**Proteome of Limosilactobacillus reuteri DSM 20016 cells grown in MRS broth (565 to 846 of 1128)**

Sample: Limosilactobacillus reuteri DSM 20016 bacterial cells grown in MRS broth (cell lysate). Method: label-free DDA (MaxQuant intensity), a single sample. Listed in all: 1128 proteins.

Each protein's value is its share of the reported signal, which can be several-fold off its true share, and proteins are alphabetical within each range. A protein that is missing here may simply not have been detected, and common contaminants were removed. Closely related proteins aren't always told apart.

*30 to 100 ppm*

| gene name | accession | protein name |
| --- | --- | --- |
| asd | A5VJ61 | Aspartate-semialdehyde dehydrogenase |
| dnaG | A5VJI2 | DNA primase |
| fni | A5VK00 | Isopentenyl-diphosphate delta-isomerase |
| greA | A5VKU7 | Transcription elongation factor GreA |
| hemC | A5VM67 | Porphobilinogen deaminase |
| infA | A5VLI3 | Translation initiation factor IF-1 |
| Lreu_0010 | A5VHG2 | Cyclic-di-AMP phosphodiesterase |
| Lreu_0015 | A5VHG7 | Polyphosphate:AMP phosphotransferase |
| Lreu_0080 | A5VHN1 | Glycosyl transferase family 1 domain-containing protein |
| Lreu_0088 | A5VHN9 | Transcriptional regulator, LacI family |
| Lreu_0089 | A5VHP0 | 23S rRNA m(5)U-1939 methyltransferase |
| Lreu_0092 | A5VHP3 | FAD:protein FMN transferase |
| Lreu_0098 | A5VHP6 | Amino acid ABC transporter membrane protein, PAAT family / amino acid ABC transporter substrate-binding protein, PAAT family |
| Lreu_0100 | A5VHP8 | Amino acid/polyamine/organocation transporter, APC superfamily |
| Lreu_0106 | A5VHQ4 | Sporulation initiation inhibitor protein Soj |
| Lreu_0107 | A5VHQ5 | Chromosome segregation DNA-binding protein |
| Lreu_0110 | A5VHQ8 | DUF1129 domain-containing protein |
| Lreu_0133 | A5VHT1 | Alpha-acetolactate decarboxylase |
| Lreu_0162 | A5VHW0 | Short-chain dehydrogenase/reductase SDR |
| Lreu_0172 | A5VHW8 | Aldo/keto reductase |
| Lreu_0206 | A5VI02 | 3-hydroxy-3-methylglutaryl coenzyme A reductase |
| Lreu_0208 | A5VI04 | protein acetyllysine N-acetyltransferase |
| Lreu_0224 | A5VI20 | Metal dependent phosphohydrolase |
| Lreu_0236 | A5VI32 | Sortase family protein |
| Lreu_0265 | A5VI61 | RNA binding S1 domain protein |
| Lreu_0277 | A5VI73 | Di-/tripeptide transporter |
| Lreu_0300 | A5VI96 | dUTP diphosphatase |
| Lreu_0310 | A5VIA6 | Putative transcriptional regulator, GntR family |
| Lreu_0335 | A5VID1 | Acyl-ACP thioesterase |
| Lreu_0336 | A5VID2 | Exopolyphosphatase-like protein |
| Lreu_0338 | A5VID4 | Ppx/GppA phosphatase |
| Lreu_0361 | A5VIF6 | YigZ family protein |
| Lreu_0386 | A5VII1 | Nucleotide-binding protein Lreu_0386 |
| Lreu_0387 | A5VII2 | Putative gluconeogenesis factor |
| Lreu_0408 | A5VIK3 | YbbR family protein |
| Lreu_0415 | A5VIL0 | Peptidoglycan-binding LysM |
| Lreu_0439 | A5VIN3 | Uncharacterized protein |
| Lreu_0457 | A5VIQ1 | Phosphoenolpyruvate-protein phosphotransferase |
| Lreu_0473 | A5VIR7 | DUF2969 domain-containing protein |
| Lreu_0484 | A5VIS8 | Aldo/keto reductase |
| Lreu_0510 | A5VIV4 | tetrahydrofolate synthase |
| Lreu_0518 | A5VIW2 | Peptidase M16 domain protein |
| Lreu_0519 | A5VIW3 | Peptidase M16 domain protein |
| Lreu_0521 | A5VIW5 | CDP-diacylglycerol--glycerol-3-phosphate 3-phosphatidyltransferase |
| Lreu_0529 | A5VIX3 | tRNA-guanine transglycosylase |
| Lreu_0540 | A5VIY4 | DUF2507 domain-containing protein |
| Lreu_0548 | A5VIZ2 | YtxH domain-containing protein |
| Lreu_0563 | A5VJ07 | Acid sugar phosphatase |
| Lreu_0565 | A5VJ09 | SNARE associated Golgi protein-related protein |
| Lreu_0579 | A5VJ22 | 23S rRNA m(1)G-748 methyltransferase |
| Lreu_0587 | A5VJ30 | Peptidoglycan glycosyltransferase |
| Lreu_0604 | A5VJ47 | Cysteine desulfurase |
| Lreu_0617 | A5VJ60 | Aminotransferase |
| Lreu_0636 | A5VJ77 | Inositol-phosphate phosphatase |
| Lreu_0640 | A5VJ81 | Putative methyltransferase |
| Lreu_0644 | A5VJ85 | ComE operon protein 2 |
| Lreu_0650 | A5VJ91 | Uncharacterized protein |
| Lreu_0680 | A5VJC1 | 1-acyl-sn-glycerol-3-phosphate acyltransferase |
| Lreu_0690 | A5VJD1 | Isoprenyl transferase |
| Lreu_0711 | A5VJF2 | Uncharacterized protein |
| Lreu_0759 | A5VJJ9 | Helicase Helix-turn-helix domain-containing protein |
| Lreu_0803 | A5VJP2 | Prophage antirepressor |
| Lreu_0811 | A5VJQ0 | RecT protein |
| Lreu_0813 | A5VJQ2 | Primosome, DnaD subunit |
| Lreu_0823 | A5VJR2 | Uncharacterized protein |
| Lreu_0849 | A5VJT8 | Peptidase S74 domain-containing protein |
| Lreu_0862 | A5VJV1 | GCN5-related N-acetyltransferase |
| Lreu_0869 | A5VJV8 | site-specific DNA-methyltransferase (adenine-specific) |
| Lreu_0876 | A5VJW5 | Phospholipase |
| Lreu_0894 | A5VJY3 | SUF system FeS assembly protein, NifU family |
| Lreu_0896 | A5VJY5 | MIP18 family-like domain-containing protein |
| Lreu_0914 | A5VK02 | diphosphomevalonate decarboxylase |
| Lreu_0915 | A5VK03 | Mevalonate kinase |
| Lreu_0917 | A5VK05 | Cell wall elongation regulator TseB-like domain-containing protein |
| Lreu_0952 | A5VK40 | Glyoxalase/bleomycin resistance protein/dioxygenase |
| Lreu_0955 | A5VK43 | UvrABC system protein A |
| Lreu_0986 | A5VK73 | Biotin carboxyl carrier protein of acetyl-CoA carboxylase |
| Lreu_0992 | A5VK79 | Transcriptional regulator, MarR family |
| Lreu_1005 | A5VK91 | Uncharacterized protein |
| Lreu_1031 | A5VKB7 | Nuclease SbcCD subunit C |
| Lreu_1034 | A5VKC0 | Tyrosine-protein phosphatase |
| Lreu_1037 | A5VKC3 | LPXTG cell wall anchor domain-containing protein |
| Lreu_1054 | A5VKD9 | dTDP-4-dehydrorhamnose reductase |
| Lreu_1067 | A5VKF0 | Transporter, CPA2 family |
| Lreu_1088 | A5VKH1 | Uncharacterized protein |
| Lreu_1101 | A5VKI4 | Lipolytic protein, G-D-S-L family |
| Lreu_1108 | A5VKJ1 | Uncharacterized protein |
| Lreu_1124 | A5VKK7 | Uncharacterized protein |
| Lreu_1139 | A5VKM2 | RecT protein |
| Lreu_1164 | A5VKP7 | Asp23/Gls24 family envelope stress response protein |
| Lreu_1169 | A5VKQ2 | non-specific serine/threonine protein kinase |
| Lreu_1170 | A5VKQ3 | Protein phosphatase 2C-like protein |
| Lreu_1171 | A5VKQ4 | 16S rRNA (cytosine(967)-C(5))-methyltransferase |
| Lreu_1181 | A5VKR4 | Farnesyl diphosphate synthase |
| Lreu_1188 | A5VKS1 | Peptidase M24 |
| Lreu_1205 | A5VKT8 | Rhodanese domain protein |
| Lreu_1216 | A5VKU9 | NLP/P60 protein |
| Lreu_1221 | A5VKV4 | tRNA/rRNA methyltransferase (SpoU) |
| Lreu_1236 | A5VKW9 | CRM domain-containing protein |
| Lreu_1249 | A5VKY2 | BAX inhibitor (BI)-1/YccA family protein |
| Lreu_1251 | A5VKY4 | T-RNA-binding domain protein |
| Lreu_1255 | A5VKY8 | Aldo/keto reductase |
| Lreu_1262 | A5VKZ5 | ABC transporter related |
| Lreu_1266 | A5VKZ9 | YhaN AAA domain-containing protein |
| Lreu_1268 | A5VL01 | UPF0342 protein Lreu_1268 |
| Lreu_1286 | A5VL19 | Transcriptional regulator, LacI family |
| Lreu_1288 | A5VL21 | Deoxyadenosine kinase |
| Lreu_1307 | A5VL40 | Heat shock protein Hsp20 |
| Lreu_1315 | A5VL48 | SufD family Fe-S cluster assembly protein |
| Lreu_1323 | A5VL56 | 1,2-diacylglycerol 3-glucosyltransferase |
| Lreu_1324 | A5VL57 | Phosphoenolpyruvate-protein phosphotransferase |
| Lreu_1331 | A5VL64 | ABC transporter related |
| Lreu_1355 | A5VL81 | Glucosyl transferase |
| Lreu_1373 | A5VL98 | Polymerase |
| Lreu_1375 | A5VLA0 | Undecaprenyl-phosphate galactose phosphotransferase |
| Lreu_1376 | A5VLA1 | Glycosyl transferase, family 2 |
| Lreu_1382 | A5VLA7 | Amino acid/polyamine/organocation transporter, APC superfamily |
| Lreu_1393 | A5VLB8 | Cytokinin riboside 5-monophosphate phosphoribohydrolase |
| Lreu_1432 | A5VLF4 | Type III restriction protein, res subunit |
| Lreu_1439 | A5VLG1 | Diacylglycerol kinase |
| Lreu_1512 | A5VLN3 | Amino acid ABC transporter substrate-binding protein, PAAT family |
| Lreu_1540 | A5VLR1 | Beta-lactamase |
| Lreu_1557 | A5VLS6 | TrkA-N domain protein |
| Lreu_1639 | A5VM05 | Bis(5-nucleosyl)-tetraphosphatase [asymmetrical] |
| Lreu_1652 | A5VM18 | HAD-superfamily hydrolase, subfamily IA, variant 3 |
| Lreu_1684 | A5VM49 | Hydrolase of the alpha/beta superfamily-like protein |
| Lreu_1691 | A5VM56 | ABC transporter related |
| Lreu_1695 | A5VM60 | Nicotinate-nucleotide--dimethylbenzimidazole phosphoribosyltransferase |
| Lreu_1711 | A5VM76 | Anaerobic cobaltochelatase |
| Lreu_1712 | A5VM77 | Uroporphyrinogen-III C-methyltransferase |
| Lreu_1713 | A5VM78 | Precorrin-6A reductase |
| Lreu_1717 | A5VM82 | Precorrin-6Y C5,15-methyltransferase (Decarboxylating), CbiT subunit |
| Lreu_1720 | A5VM85 | Precorrin-8X methylmutase |
| Lreu_1725 | A5VM90 | Corrinoid adenosyltransferase |
| Lreu_1728 | A5VM93 | Ethanolamine utilization protein, EutP |
| Lreu_1741 | A5VMA6 | Microcompartments protein |
| Lreu_1759 | A5VMC4 | NAD(P)-binding domain-containing protein |
| Lreu_1762 | A5VMC7 | NrdI family protein |
| Lreu_1780 | A5VME5 | PEBP family protein |
| Lreu_1793 | A5VMF8 | Cardiolipin synthase |
| Lreu_1801 | A5VMG6 | Putative 3-methyladenine DNA glycosylase |
| Lreu_1828 | A5VMJ3 | Uracil-xanthine permease |
| Lreu_1839 | A5VMK4 | Sulfatase |
| Lreu_1842 | A5VMK7 | serine-type D-Ala-D-Ala carboxypeptidase |
| Lreu_1847 | A5VML1 | MarR family transcriptional regulator |
| Lreu_1852 | A5VML6 | Transcriptional regulator, LacI family |
| Lreu_1861 | A5VMM5 | Mn2+/Fe2+ transporter, NRAMP family |
| Lreu_1865 | A5VMM8 | Type I phosphodiesterase/nucleotide pyrophosphatase |
| Lreu_1875 | A5VMN8 | NAD(P)-binding domain-containing protein |
| Lreu_1884 | A5VMP7 | Folate family ECF transporter S component |
| Lreu_1900 | A5VMR3 | asparaginase |
| Lreu_1901 | A5VMR4 | DUF1002 domain-containing protein |
| Lreu_1924 | A5VMT2 | Beta-lactamase |
| lysA | A5VJ55 | Diaminopimelate decarboxylase |
| miaA | A5VKT6 | tRNA dimethylallyltransferase |
| murI | A5VIY5 | Glutamate racemase |
| mutL | A5VIX0 | DNA mismatch repair protein MutL |
| mutM | A5VKX9 | Formamidopyrimidine-DNA glycosylase |
| priA | A5VKQ6 | Replication restart protein PriA |
| pth | A5VI57 | Peptidyl-tRNA hydrolase |
| purN | A5VHU1 | Phosphoribosylglycinamide formyltransferase |
| radA | A5VI97 | DNA repair protein RadA |
| rbfA | A5VJE1 | Ribosome-binding factor A |
| recD2 | A5VJ51 | ATP-dependent RecD2 DNA helicase |
| rimP | A5VJD6 | Ribosome maturation factor RimP |
| rlmH | A5VHH9 | Ribosomal RNA large subunit methyltransferase H |
| rnc | A5VKP2 | Ribonuclease 3 |
| rplK | A5VIA4 | Large ribosomal subunit protein uL11 |
| rpmC | A5VLJ7 | Large ribosomal subunit protein uL29 |
| rpsN | A5VKG0 | Small ribosomal subunit protein uS14A |
| rsgA | A5VKQ1 | Small ribosomal subunit biogenesis GTPase RsgA |
| rsmH | A5VJ28 | Ribosomal RNA small subunit methyltransferase H |
| rsmI | A5VID0 | Ribosomal RNA small subunit methyltransferase I |
| spx | A5VJ11 | Global transcriptional regulator Spx |
| thiM | A5VK99 | Hydroxyethylthiazole kinase |
| tmk | A5VIC6 | Thymidylate kinase |
| trmB | A5VKZ3 | tRNA (guanine-N(7)-)-methyltransferase |
| trmD | A5VKN4 | tRNA (guanine-N(1)-)-methyltransferase |
| truA | A5VLH4 | tRNA pseudouridine synthase A |

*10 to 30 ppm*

| gene | protein id | description |
| --- | --- | --- |
| carA | A5VK18 | Carbamoyl phosphate synthase small chain |
| cbiD | A5VM84 | Cobalt-precorrin-5B C(1)-methyltransferase |
| coaA | A5VLY5 | Pantothenate kinase |
| coaD | A5VJ82 | Phosphopantetheine adenylyltransferase |
| cobQ | A5VM70 | Cobyric acid synthase |
| cpfC | A5VLS3 | Coproporphyrin III ferrochelatase |
| dapF | A5VJ53 | Diaminopimelate epimerase |
| dltC | A5VI46 | D-alanyl carrier protein |
| ispE | A5VI11 | 4-diphosphocytidyl-2-C-methyl-D-erythritol kinase |
| Lreu_0012 | A5VHG4 | Replicative DNA helicase |
| Lreu_0042 | A5VHJ4 | OsmC family protein |
| Lreu_0046 | A5VHJ8 | Uncharacterized protein |
| Lreu_0059 | A5VHL0 | histidine kinase |
| Lreu_0081 | A5VHN2 | Glycosyl transferase family 1 domain-containing protein |
| Lreu_0082 | A5VHN3 | Clumping factor ClfA, fibrinogen-binding protein |
| Lreu_0155 | A5VHV3 | Nicotinate phosphoribosyltransferase |
| Lreu_0169 | A5VHW5 | Serine hydrolase family protein |
| Lreu_0205 | A5VI01 | Ppx/GppA phosphatase |
| Lreu_0225 | A5VI21 | Biotin/lipoate A/B protein ligase |
| Lreu_0228 | A5VI24 | DUF1934 domain-containing protein |
| Lreu_0320 | A5VIB6 | DUF4097 domain-containing protein |
| Lreu_0349 | A5VIE4 | 2-dehydropantoate 2-reductase |
| Lreu_0390 | A5VII5 | Amino acid/polyamine/organocation transporter, APC superfamily |
| Lreu_0396 | A5VIJ1 | YxjI |
| Lreu_0413 | A5VIK8 | Transcriptional regulator, MarR family |
| Lreu_0419 | A5VIL4 | Acetyltransferase |
| Lreu_0432 | A5VIM7 | Uncharacterized protein |
| Lreu_0444 | A5VIN8 | Beta-lactamase |
| Lreu_0474 | A5VIR8 | Cell cycle protein |
| Lreu_0485 | A5VIS9 | Transcriptional regulator, GntR family |
| Lreu_0488 | A5VIT2 | Replication-associated recombination protein A |
| Lreu_0506 | A5VIV0 | Cytochrome bd quinol oxidase subunit 2 apoprotein |
| Lreu_0515 | A5VIV9 | Amino acid ABC transporter membrane protein, PAAT family |
| Lreu_0516 | A5VIW0 | Amino acid ABC transporter ATP-binding protein, PAAT family |
| Lreu_0542 | A5VIY6 | dITP/XTP pyrophosphatase |
| Lreu_0607 | A5VJ50 | Tetratricopeptide TPR_2 repeat protein |
| Lreu_0642 | A5VJ83 | Secreted protein containing a PDZ domain-like protein |
| Lreu_0683 | A5VJC4 | D-isomer specific 2-hydroxyacid dehydrogenase, NAD-binding protein |
| Lreu_0697 | A5VJD8 | YlxR domain-containing protein |
| Lreu_0747 | A5VJI7 | GTP cyclohydrolase 1 type 2 homolog |
| Lreu_0750 | A5VJJ0 | DNA polymerase III subunit alpha |
| Lreu_0760 | A5VJK0 | ATP-dependent DNA helicase RecQ |
| Lreu_0761 | A5VJK1 | LysM domain-containing protein |
| Lreu_0774 | A5VJL4 | DUF2140 family protein |
| Lreu_0797 | A5VJN6 | Uncharacterized protein |
| Lreu_0799 | A5VJN8 | Uncharacterized protein |
| Lreu_0833 | A5VJS2 | Phage terminase, large subunit, PBSX family |
| Lreu_0835 | A5VJS4 | Phage putative head morphogenesis protein, SPP1 gp7 family |
| Lreu_0868 | A5VJV7 | DUF805 domain-containing protein |
| Lreu_0873 | A5VJW2 | Restriction modification system DNA specificity domain |
| Lreu_0890 | A5VJX9 | Ferrous iron transport protein B |
| Lreu_0911 | A5VJZ9 | DUF1440 domain-containing protein |
| Lreu_0936 | A5VK24 | Glycosyl transferase, family 8 |
| Lreu_0942 | A5VK30 | 2,5-didehydrogluconate reductase |
| Lreu_0949 | A5VK37 | HlyC/CorC family transporter |
| Lreu_0979 | A5VK66 | DSBA oxidoreductase |
| Lreu_1107 | A5VKJ0 | Phage tape measure protein |
| Lreu_1110 | A5VKJ3 | DUF806 family protein |
| Lreu_1112 | A5VKJ5 | Phage head-tail adaptor, putative |
| Lreu_1116 | A5VKJ9 | Phage portal protein, HK97 family |
| Lreu_1121 | A5VKK4 | Putative HNH nuclease YajD |
| Lreu_1194 | A5VKS7 | dUTPase |
| Lreu_1213 | A5VKU6 | HesB/YadR/YfhF-family protein |
| Lreu_1219 | A5VKV2 | Transcriptional regulator, HxlR family |
| Lreu_1230 | A5VKW3 | DNA-binding protein |
| Lreu_1234 | A5VKW7 | bis(5-nucleosyl)-tetraphosphatase (symmetrical) |
| Lreu_1263 | A5VKZ6 | Histidine triad (HIT) protein |
| Lreu_1271 | A5VL04 | Hydroxymethylpyrimidine/phosphomethylpyrimidine kinase |
| Lreu_1279 | A5VL12 | 2-amino-4-hydroxy-6-hydroxymethyldihydropteridine diphosphokinase |
| Lreu_1297 | A5VL30 | DNA-3-methyladenine glycosylase I |
| Lreu_1370 | A5VL95 | Glycosyl transferase, group 1 |
| Lreu_1386 | A5VLB1 | Flavodoxin |
| Lreu_1433 | A5VLF5 | Restriction modification system DNA specificity domain |
| Lreu_1448 | A5VLH0 | Mannosyl-glycoprotein endo-beta-N-acetylglucosamidase |
| Lreu_1498 | A5VLL9 | Deoxyadenosine kinase |
| Lreu_1513 | A5VLN4 | Amino acid ABC transporter membrane protein 1, PAAT family |
| Lreu_1522 | A5VLP3 | Phosphatidylglycerol lysyltransferase C-terminal domain-containing protein |
| Lreu_1524 | A5VLP5 | Alpha/beta hydrolase fold-3 domain protein |
| Lreu_1532 | A5VLQ3 | Malate dehydrogenase (Oxaloacetate-decarboxylating) (NADP(+)) |
| Lreu_1597 | A5VLW3 | DUF4767 domain-containing protein |
| Lreu_1614 | A5VLY0 | Major facilitator superfamily MFS_1 |
| Lreu_1640 | A5VM06 | Amino acid/polyamine/organocation transporter, APC superfamily |
| Lreu_1687 | A5VM52 | Transcriptional regulator, GntR family |
| Lreu_1690 | A5VM55 | ABC transporter related |
| Lreu_1723 | A5VM88 | threonine-phosphate decarboxylase |
| Lreu_1727 | A5VM92 | Flavodoxin/nitric oxide synthase |
| Lreu_1738 | A5VMA3 | Ethanolamine utilization protein EutN/carboxysome structural protein Ccml |
| Lreu_1750 | A5VMB5 | Transcriptional regulator, AraC family |
| Lreu_1754 | A5VMB9 | Xylose isomerase domain protein TIM barrel |
| Lreu_1761 | A5VMC6 | Hemolysin |
| Lreu_1779 | A5VME4 | Protein tyrosine/serine phosphatase |
| Lreu_1802 | A5VMG7 | DUF488 family protein |
| Lreu_1814 | A5VMH9 | ABC transporter related |
| Lreu_1862 | A5VMM6 | Uncharacterized protein |
| nagB | A5VKB2 | Glucosamine-6-phosphate deaminase |
| prmA | A5VJF8 | Ribosomal protein L11 methyltransferase |
| proA | A5VIE0 | Gamma-glutamyl phosphate reductase |
| recF | A5VHF6 | DNA replication and repair protein RecF |
| rpmB | A5VKP8 | Large ribosomal subunit protein bL28 |
| rpoE | A5VI25 | Probable DNA-directed RNA polymerase subunit delta |
| rqcP | A5VI59 | RQC P-site tRNA stabilizing factor |
| ruvA | A5VIX1 | Holliday junction branch migration complex subunit RuvA |
| yidC | A5VMV0 | Membrane protein insertase YidC |